# Rattus norvegicus Phf8 Histone lysine demethylase PHF8 [D4AD31]

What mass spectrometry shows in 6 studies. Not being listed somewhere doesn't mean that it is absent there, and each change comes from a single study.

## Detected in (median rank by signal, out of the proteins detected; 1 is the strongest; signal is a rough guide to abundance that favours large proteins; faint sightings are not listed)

• Sertoli cells  #2300 of 4400 (1 study)
• INS-1E cells  #5600 of 10000 (1 study)
• heart primordium  #4900 of 7200 (1 study)

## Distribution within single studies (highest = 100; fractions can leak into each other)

• fractions of INS-1E cells: membranes 100, nucleus 56, whole 37, cytoplasm 15

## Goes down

• thapsigargin 200 nM (16 h) vs untreated, in rat INS-1E insulinoma cells: 1.4-fold (n=2)
• thapsigargin 200 nM (24 h) vs untreated, in rat INS-1E insulinoma cells: 1.4-fold (n=2)

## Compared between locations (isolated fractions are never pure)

• cytoplasm vs total lysate, in Rattus norvegicus INS-1E cells: 3.2-fold lower (n=3)
• membrane fraction vs total lysate, in Rattus norvegicus INS-1E cells: 2.1-fold higher (n=3)

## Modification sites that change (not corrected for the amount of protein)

• S817 phosphorylation (D4AD31): hyperosmotic stress vs untreated, in differentiated rat L6 myotubes: 1.6-fold lower (n=3)
• S820 phosphorylation (D4AD31): myocardial hypertrophy and fibrosis model vs control, in rat cardiac cells in an in vitro model of myocardial hypertrophy and fibrosis: 2.2-fold lower (n=3)